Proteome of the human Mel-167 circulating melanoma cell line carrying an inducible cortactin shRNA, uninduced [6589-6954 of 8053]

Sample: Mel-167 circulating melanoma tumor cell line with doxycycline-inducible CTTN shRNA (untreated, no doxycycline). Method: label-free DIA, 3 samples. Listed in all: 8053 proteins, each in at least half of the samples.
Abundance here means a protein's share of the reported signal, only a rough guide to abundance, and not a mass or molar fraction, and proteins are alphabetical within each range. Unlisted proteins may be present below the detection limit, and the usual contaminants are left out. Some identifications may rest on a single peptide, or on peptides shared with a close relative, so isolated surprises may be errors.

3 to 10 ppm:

| Gene | Name |
| --- | --- |
| ABLIM1 | Actin-binding LIM protein 1 |
| ACSL6 | Long-chain-fatty-acid--CoA ligase 6 |
| ADAT3 | Probable inactive tRNA-specific adenosine deaminase-like protein 3 |
| ADCK1 | AarF domain-containing protein kinase 1 |
| ADCK2 | Uncharacterized aarF domain-containing protein kinase 2 |
| AGTPBP1 | Cytosolic carboxypeptidase 1 |
| AGTRAP | Type-1 angiotensin II receptor-associated protein |
| ALKBH1 | Nucleic acid dioxygenase ALKBH1 |
| AMBRA1 | Activating molecule in BECN1-regulated autophagy protein 1 |
| AMER1 | APC membrane recruitment protein 1 |
| AMN1 | Protein AMN1 homolog |
| AMOTL1 | Angiomotin-like protein 1 |
| ANGEL1 | Protein angel homolog 1 |
| AP4M1 | AP-4 complex subunit mu-1 |
| APEX2 | DNA-(apurinic or apyrimidinic site) endonuclease 2 |
| APLF | Aprataxin and PNK-like factor |
| APOBEC3F/APOBEC3C | DNA dC->dU-editing enzyme APOBEC-3F |
| ARHGAP26 | Rho GTPase-activating protein 26 |
| ARHGEF5 | Rho guanine nucleotide exchange factor 5 |
| ARMCX1 | Armadillo repeat-containing X-linked protein 1 |
| ARMCX2 | Armadillo repeat-containing X-linked protein 2 |
| ARNT2 | Aryl hydrocarbon receptor nuclear translocator 2 |
| ARV1 | Protein ARV1 |
| ASF1A | Histone chaperone ASF1A |
| ATF6B | Cyclic AMP-dependent transcription factor ATF-6 beta |
| ATG4B | Cysteine protease ATG4B |
| ATG4D | Cysteine protease ATG4D |
| ATRN | Attractin |
| B3GNT2 | N-acetyllactosaminide beta-1,3-N-acetylglucosaminyltransferase 2 |
| B4GALT7 | Beta-1,4-galactosyltransferase 7 |
| BAHCC1 | BAH and coiled-coil domain-containing protein 1 |
| BAIAP2L1 | BAR/IMD domain-containing adapter protein 2-like 1 |
| BARD1 | BRCA1-associated RING domain protein 1 |
| BCL2L2 | Bcl-2-like protein 2 |
| BLOC1S2 | Biogenesis of lysosome-related organelles complex 1 subunit 2 |
| BMP2K | BMP-2-inducible protein kinase |
| BRPF3 | Bromodomain and PHD finger-containing protein 3 |
| C15orf40 | UPF0235 protein C15orf40 |
| C1orf174 | UPF0688 protein C1orf174 |
| C1orf21 | Uncharacterized protein C1orf21 |
| CASC3 | Protein CASC3 |
| CASP9 | Caspase-9 |
| CCDC61 | Centrosomal protein CCDC61 |
| CCDC71L | Coiled-coil domain-containing protein 71L |
| CCM2 | Cerebral cavernous malformations 2 protein |
| CCN2 | CCN family member 2 |
| CCP110 | Centriolar coiled-coil protein of 110 kDa |
| CD9 | CD9 antigen |
| CDAN1 | Codanin-1 |
| CDCA2 | Cell division cycle-associated protein 2 |
| CENPT | Centromere protein T |
| CEP131 | Centrosomal protein of 131 kDa |
| CEP44 | Centrosomal protein of 44 kDa |
| CHUK | Inhibitor of nuclear factor kappa-B kinase subunit alpha |
| CIAO2B | Cytosolic iron-sulfur assembly component 2B |
| CIB1 | Calcium and integrin-binding protein 1 |
| CLUAP1 | Clusterin-associated protein 1 |
| CMTR2 | Cap-specific mRNA (nucleoside-2'-O-)-methyltransferase 2 |
| CNNM4 | Metal transporter CNNM4 |
| CNOT4 | CCR4-NOT transcription complex subunit 4 |
| COA5 | Cytochrome c oxidase assembly factor 5 |
| COMMD8 | COMM domain-containing protein 8 |
| COPS8 | COP9 signalosome complex subunit 8 |
| COX11 | Cytochrome c oxidase assembly protein COX11, mitochondrial |
| CRBN | Protein cereblon |
| CTHRC1 | Collagen triple helix repeat-containing protein 1 |
| CXADR | Coxsackievirus and adenovirus receptor |
| CYB561 | Transmembrane ascorbate-dependent reductase CYB561 |
| CYLD | Ubiquitin carboxyl-terminal hydrolase CYLD |
| CYP26A1 | Cytochrome P450 26A1 |
| DAAM1 | Disheveled-associated activator of morphogenesis 1 |
| DCAF10 | DDB1- and CUL4-associated factor 10 |
| DCUN1D3 | DCN1-like protein 3 |
| DENND5A | DENN domain-containing protein 5A |
| DHX32 | Putative pre-mRNA-splicing factor ATP-dependent RNA helicase DHX32 |
| DMD/UTRN | Dystrophin |
| DNAJC6 | Auxilin |
| DOCK11 | Dedicator of cytokinesis protein 11 |
| DOCK4 | Dedicator of cytokinesis protein 4 |
| DOCK8/DOCK7 | Dedicator of cytokinesis protein 8 |
| DOP1B | Protein DOP1B |
| DPH7 | Diphthine methyltransferase |
| DUSP11 | RNA/RNP complex-1-interacting phosphatase |
| DXO | Decapping and exoribonuclease protein |
| DYNC1I1 | Cytoplasmic dynein 1 intermediate chain 1 |
| EIF2AK1 | Eukaryotic translation initiation factor 2-alpha kinase 1 |
| EIF2S3B | Eukaryotic translation initiation factor 2 subunit 3B |
| EME1 | Structure-specific endonuclease subunit EME1 |
| EPM2A | Laforin |
| ERVV-2 | Endogenous retrovirus group V member 2 Env polyprotein |
| EVI5 | Ecotropic viral integration site 5 protein homolog |
| EXT1 | Exostosin-1 |
| EXTL3 | Exostosin-like 3 |
| F2R | Proteinase-activated receptor 1 |
| FADS3 | Fatty acid desaturase 3 |
| FAM53C | Protein FAM53C |
| FAM76A | Protein FAM76A |
| FBXL12 | F-box/LRR-repeat protein 12 |
| FBXO28 | F-box only protein 28 |
| FBXO30 | F-box only protein 30 |
| FGF2 | Fibroblast growth factor 2 |
| FIG4 | Polyphosphoinositide phosphatase |
| FKRP | Ribitol 5-phosphate transferase FKRP |
| FLVCR1 | Choline/ethanolamine transporter FLVCR1 |
| FLYWCH2 | FLYWCH family member 2 |
| FOXD2/FOXD4/FOXL1/… | Forkhead box protein D2 |
| FREM2 | FRAS1-related extracellular matrix protein 2 |
| FRMD8 | FERM domain-containing protein 8 |
| GEMIN7 | Gem-associated protein 7 |
| GFAP/KRT80 | Glial fibrillary acidic protein |
| GLCE | D-glucuronyl C5-epimerase |
| GMCL1 | Germ cell-less protein-like 1 |
| GMIP | GEM-interacting protein |
| GPAT3/GPAT4 | Glycerol-3-phosphate acyltransferase 3 |
| GRAMD2B | GRAM domain-containing protein 2B |
| GREB1 | Protein GREB1 |
| GTF2H3 | General transcription factor IIH subunit 3 |
| HASPIN | Serine/threonine-protein kinase haspin |
| HAUS2 | HAUS augmin-like complex subunit 2 |
| HEATR5A | HEAT repeat-containing protein 5A |
| IFNGR1 | Interferon gamma receptor 1 |
| IFT74 | Intraflagellar transport protein 74 homolog |
| IL6ST | Interleukin-6 receptor subunit beta |
| ING1 | Inhibitor of growth protein 1 |
| INO80C | INO80 complex subunit C |
| INTS15 | Integrator complex subunit 15 |
| IP6K1 | Inositol hexakisphosphate kinase 1 |
| IPPK | Inositol-pentakisphosphate 2-kinase |
| IRAK1 | Interleukin-1 receptor-associated kinase 1 |
| JARID2 | Protein Jumonji |
| JMJD1C | Probable JmjC domain-containing histone demethylation protein 2C |
| JUNB | Transcription factor JunB |
| KALRN/TRIO | Kalirin |
| KATNBL1 | KATNB1-like protein 1 |
| KBTBD4 | Kelch repeat and BTB domain-containing protein 4 |
| KCNAB2 | Voltage-gated potassium channel subunit beta-2 |
| KDM8 | Bifunctional peptidase and arginyl-hydroxylase JMJD5 |
| KIAA1143 | Uncharacterized protein KIAA1143 |
| KLHDC2 | Kelch domain-containing protein 2 |
| KLHL22 | Kelch-like protein 22 |
| KLHL29 | Kelch-like protein 29 |
| KNSTRN | Small kinetochore-associated protein |
| L1RE1 | LINE-1 retrotransposable element ORF1 protein |
| L3MBTL3 | Lethal(3)malignant brain tumor-like protein 3 |
| LARP6 | La-related protein 6 |
| LENG1 | Leukocyte receptor cluster member 1 |
| LGALS9B/LGALS9C | Galectin-9B |
| LMBR1 | Limb region 1 protein homolog |
| LMBRD2 | G-protein coupled receptor-associated protein LMBRD2 |
| LNX2 | Ligand of Numb protein X 2 |
| LRP5/LRP6 | Low-density lipoprotein receptor-related protein 5 |
| MAD2L1BP | MAD2L1-binding protein |
| MAFK | Transcription factor MafK |
| MAML1 | Mastermind-like protein 1 |
| MAML2 | Mastermind-like protein 2 |
| MANBAL | Protein MANBAL |
| MAP9 | Microtubule-associated protein 9 |
| MASTL | Serine/threonine-protein kinase greatwall |
| MATN2 | Matrilin-2 |
| MBLAC1 | Metallo-beta-lactamase domain-containing protein 1 |
| MBOAT2 | Membrane-bound glycerophospholipid O-acyltransferase 2 |
| MCRS1 | Microspherule protein 1 |
| MDFIC | MyoD family inhibitor domain-containing protein |
| MED8 | Mediator of RNA polymerase II transcription subunit 8 |
| MEGF10 | Multiple epidermal growth factor-like domains protein 10 |
| METTL5 | rRNA N(6)-adenosine-methyltransferase METTL5 |
| MEX3C/MEX3B | RNA-binding E3 ubiquitin-protein ligase MEX3C |
| MEX3D | RNA-binding protein MEX3D |
| MFHAS1 | Malignant fibrous histiocytoma-amplified sequence 1 |
| MICOS13 | MICOS complex subunit MIC13 |
| MICU1 | Calcium uptake protein 1, mitochondrial |
| MIER1 | Mesoderm induction early response protein 1 |
| MINDY4 | Probable ubiquitin carboxyl-terminal hydrolase MINDY-4 |
| MIS18A | Protein Mis18-alpha |
| MLKL | Mixed lineage kinase domain-like protein |
| MMACHC | Cyanocobalamin reductase / alkylcobalamin dealkylase |
| MRPL51 | Large ribosomal subunit protein mL51 |
| MRPS18A | Large ribosomal subunit protein mL66 |
| MT-ND3 | NADH-ubiquinone oxidoreductase chain 3 |
| MTG2 | Mitochondrial ribosome-associated GTPase 2 |
| MTMR3 | Phosphatidylinositol-3,5-bisphosphate 3-phosphatase MTMR3 |
| MTO1 | 5-taurinomethyluridine-[tRNA] synthase subunit MTO1, mitochondrial |
| MYSM1 | Deubiquitinase MYSM1 |
| N4BP2L2 | NEDD4-binding protein 2-like 2 |
| NAPEPLD | N-acyl-phosphatidylethanolamine-hydrolyzing phospholipase D |
| NBEAL1 | Neurobeachin-like protein 1 |
| NDUFC2 | NADH dehydrogenase [ubiquinone] 1 subunit C2 |
| NECTIN3 | Nectin-3 |
| NEDD9 | Enhancer of filamentation 1 |
| NFATC3 | Nuclear factor of activated T-cells, cytoplasmic 3 |
| NLGN1 | Neuroligin-1 |
| NOL4L | Nucleolar protein 4-like |
| NOL7 | U3 small nucleolar RNA-associated protein NOL7 |
| NRIP1 | Nuclear receptor-interacting protein 1 |
| NUDT15 | Nucleotide triphosphate diphosphatase NUDT15 |
| NUDT2 | Bis(5'-nucleosyl)-tetraphosphatase [asymmetrical] |
| NXN | Nucleoredoxin |
| OAS1 | 2'-5'-oligoadenylate synthase 1 |
| OGFRL1 | Opioid growth factor receptor-like protein 1 |
| OPTN | Optineurin |
| ORC6 | Origin recognition complex subunit 6 |
| OSMR | Oncostatin-M-specific receptor subunit beta |
| OXLD1 | Oxidoreductase-like domain-containing protein 1 |
| PAM | Peptidyl-glycine alpha-amidating monooxygenase |
| PAN3 | PAN2-PAN3 deadenylation complex subunit PAN3 |
| PAPOLG | Poly(A) polymerase gamma |
| PARP12 | Protein mono-ADP-ribosyltransferase PARP12 |
| PAX3 | Paired box protein Pax-3 |
| PCGF5 | Polycomb group RING finger protein 5 |
| PCOLCE2 | Procollagen C-endopeptidase enhancer 2 |
| PDCD7 | Programmed cell death protein 7 |
| PDLIM3 | PDZ and LIM domain protein 3 |
| PHF19 | PHD finger protein 19 |
| PHTF1 | Protein PHTF1 |
| PKMYT1 | Membrane-associated tyrosine- and threonine-specific cdc2-inhibitory kinase |
| PLD2 | Phospholipase D2 |
| PLPP7 | Inactive phospholipid phosphatase 7 |
| PLTP | Phospholipid transfer protein |
| PLXNB1 | Plexin-B1 |
| POC5 | Centrosomal protein POC5 |
| PODXL2 | Podocalyxin-like protein 2 |
| POLE2 | DNA polymerase epsilon subunit 2 |
| POLK | DNA polymerase kappa |
| POP4 | Ribonuclease P protein subunit p29 |
| PPARD | Peroxisome proliferator-activated receptor delta |
| PPP1R37 | Protein phosphatase 1 regulatory subunit 37 |
| PRDM10 | PR domain zinc finger protein 10 |
| PRELID3B | PRELI domain containing protein 3B |
| PRMT2 | Protein arginine N-methyltransferase 2 |
| PRMT6 | Protein arginine N-methyltransferase 6 |
| PRMT9 | Protein arginine N-methyltransferase 9 |
| PRR14 | Proline-rich protein 14 |
| PRR14L | Protein PRR14L |
| PRUNE2 | Protein prune homolog 2 |
| PSMC3IP | Homologous-pairing protein 2 homolog |
| PTPDC1 | Protein tyrosine phosphatase domain-containing protein 1 |
| PTPN13 | Tyrosine-protein phosphatase non-receptor type 13 |
| PTPRK | Receptor-type tyrosine-protein phosphatase kappa |
| PTRH1 | Peptidyl-tRNA hydrolase |
| PXMP2 | Peroxisomal membrane protein 2 |
| RAB11FIP5 | Rab11 family-interacting protein 5 |
| RAB1B | Ras-related protein Rab-1B |
| RAB2B | Ras-related protein Rab-2B |
| RAD17 | Cell cycle checkpoint protein RAD17 |
| RAD54L2 | Helicase ARIP4 |
| RANGRF | Ran guanine nucleotide release factor |
| RBBP9 | Serine hydrolase RBBP9 |
| RBMS3 | RNA-binding motif, single-stranded-interacting protein 3 |
| RC3H2 | Roquin-2 |
| RCC1L | RCC1-like G exchanging factor-like protein |
| REXO1 | RNA exonuclease 1 homolog |
| RGS12 | Regulator of G-protein signaling 12 |
| RLBP1 | Retinaldehyde-binding protein 1 |
| RNF149 | E3 ubiquitin-protein ligase RNF149 |
| RNF187 | E3 ubiquitin-protein ligase RNF187 |
| RNF34 | E3 ubiquitin-protein ligase RNF34 |
| RNFT2 | E3 ubiquitin-protein ligase RNFT2 |
| ROR1 | Inactive tyrosine-protein kinase transmembrane receptor ROR1 |
| RPS4Y2 | Small ribosomal subunit protein eS4, Y isoform 2 |
| RSBN1 | Lysine-specific demethylase 9 |
| SARAF | Store-operated calcium entry-associated regulatory factor |
| SDC1 | Syndecan-1 |
| SEC14L2 | SEC14-like protein 2 |
| SECISBP2 | Selenocysteine insertion sequence-binding protein 2 |
| SEMA3C | Semaphorin-3C |
| SEPTIN3 | Neuronal-specific septin-3 |
| SERGEF | Secretion-regulating guanine nucleotide exchange factor |
| SERPINF1 | Pigment epithelium-derived factor |
| SETD6 | N-lysine methyltransferase SETD6 |
| SETD9 | SET domain-containing protein 9 |
| SFRP1 | Secreted frizzled-related protein 1 |
| SFXN4 | Sideroflexin-4 |
| SGO2 | Shugoshin 2 |
| SH3D19 | SH3 domain-containing protein 19 |
| SHARPIN | Sharpin |
| SIK2 | Serine/threonine-protein kinase SIK2 |
| SIPA1L1 | Signal-induced proliferation-associated 1-like protein 1 |
| SKA1 | SKA complex subunit 1 |
| SLC25A14 | Brain mitochondrial carrier protein 1 |
| SLC25A19 | Mitochondrial thiamine pyrophosphate carrier |
| SLC26A6 | Solute carrier family 26 member 6 |
| SLC38A2 | Sodium-coupled neutral amino acid symporter 2 |
| SLC39A7 | Zinc transporter SLC39A7 |
| SLC66A2 | Solute carrier family 66 member 2 |
| SMCR8 | Guanine nucleotide exchange protein SMCR8 |
| SMIM15 | Small integral membrane protein 15 |
| SNRNP48 | U11/U12 small nuclear ribonucleoprotein 48 kDa protein |
| SNX14 | Sorting nexin-14 |
| SNX19 | Sorting nexin-19 |
| SOX1 | Transcription factor SOX-1 |
| SPAG1 | Sperm-associated antigen 1 |
| SPATA2 | Spermatogenesis-associated protein 2 |
| SPIN2A/SPIN2B | Spindlin-2A |
| SPINDOC | Spindlin interactor and repressor of chromatin-binding protein |
| SPOP | Speckle-type POZ protein |
| SREBF1 | Sterol regulatory element-binding protein 1 |
| STRIP1 | Striatin-interacting protein 1 |
| SUV39H1 | Histone-lysine N-methyltransferase SUV39H1 |
| SYNE1 | Nesprin-1 |
| TAF1 | Transcription initiation factor TFIID subunit 1 |
| TAF5 | Transcription initiation factor TFIID subunit 5 |
| TCEAL5/TCEAL6/TCEAL3 | Transcription elongation factor A protein-like 5 |
| TDP1 | Tyrosyl-DNA phosphodiesterase 1 |
| TENT4A | Terminal nucleotidyltransferase 4A |
| TENT4B | Terminal nucleotidyltransferase 4B |
| TGIF1 | Homeobox protein TGIF1 |
| THAP11 | THAP domain-containing protein 11 |
| THOC5 | THO complex subunit 5 |
| TMBIM1 | Protein lifeguard 3 |
| TMEM177 | Transmembrane protein 177 |
| TMEM35B | Transmembrane protein 35B |
| TMEM38B | Trimeric intracellular cation channel type B |
| TMEM39A | Transmembrane protein 39A |
| TMEM51 | Transmembrane protein 51 |
| TMEM59 | Transmembrane protein 59 |
| TMEM67 | Meckelin |
| TMEM68 | DGAT1/2-independent enzyme synthesizing storage lipids |
| TMEM69 | Transmembrane protein 69 |
| TMEM87B | Transmembrane protein 87B |
| TNRC6A | Trinucleotide repeat-containing gene 6A protein |
| TRAF1 | TNF receptor-associated factor 1 |
| TRAF3 | TNF receptor-associated factor 3 |
| TRIT1 | tRNA dimethylallyltransferase |
| TTC3 | E3 ubiquitin-protein ligase TTC3 |
| TTPAL | Alpha-tocopherol transfer protein-like |
| TXNL4B | Thioredoxin-like protein 4B |
| TYRO3 | Tyrosine-protein kinase receptor TYRO3 |
| UBN2 | Ubinuclein-2 |
| UBTD1 | Ubiquitin domain-containing protein 1 |
| UFM1 | Ubiquitin-fold modifier 1 |
| USF2 | Upstream stimulatory factor 2 |
| USP1 | Ubiquitin carboxyl-terminal hydrolase 1 |
| USP30 | Ubiquitin carboxyl-terminal hydrolase 30 |
| WASF1 | Actin-binding protein WASF1 |
| WASHC3 | WASH complex subunit 3 |
| WDFY2 | WD repeat and FYVE domain-containing protein 2 |
| WDFY3 | WD repeat and FYVE domain-containing protein 3 |
| WDR19 | WD repeat-containing protein 19 |
| WDR47 | WD repeat-containing protein 47 |
| WDR59 | GATOR2 complex protein WDR59 |
| WRAP53 | Telomerase Cajal body protein 1 |
| WWOX | WW domain-containing oxidoreductase |
| XYLT1 | Xylosyltransferase 1 |
| ZBED4 | Zinc finger BED domain-containing protein 4 |
| ZBTB1 | Zinc finger and BTB domain-containing protein 1 |
| ZBTB38 | Zinc finger and BTB domain-containing protein 38 |
| ZBTB43 | Zinc finger and BTB domain-containing protein 43 |
| ZCCHC24 | Zinc finger CCHC domain-containing protein 24 |
| ZDHHC18 | Palmitoyltransferase ZDHHC18 |
| ZFP64 | Zinc finger protein 64 |
| ZFYVE26 | Zinc finger FYVE domain-containing protein 26 |
| ZFYVE27 | Protrudin |
| ZFYVE9 | Zinc finger FYVE domain-containing protein 9 |
| ZMAT5 | Zinc finger matrin-type protein 5 |
| ZNF12/ZNF16/ZKSCAN1/… | Zinc finger protein 12 |
| ZNF131 | Zinc finger protein 131 |
| ZNF146 | Zinc finger protein OZF |
| ZNF274 | Neurotrophin receptor-interacting factor homolog |
| ZNF276 | Zinc finger protein 276 |
| ZNF277 | Zinc finger protein 277 |
| ZNF280C | Zinc finger protein 280C |
| ZNF451 | E3 SUMO-protein ligase ZNF451 |
| ZNF639 | Zinc finger protein 639 |
| ZNF740 | Zinc finger protein 740 |
| ZNHIT6 | Box C/D snoRNA protein 1 |
| ZSCAN21 | Zinc finger and SCAN domain-containing protein 21 |